**Atlastin-1 (ATL1) in Bos taurus**

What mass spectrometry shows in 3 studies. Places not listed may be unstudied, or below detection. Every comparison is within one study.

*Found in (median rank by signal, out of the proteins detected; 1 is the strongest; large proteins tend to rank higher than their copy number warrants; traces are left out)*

cerebral cortex [no. 280 of 1200 (1 study)]
arcuate nucleus [no. 1000 of 4300 (1 study)]
myoblasts [no. 3300 of 4800 (1 study)]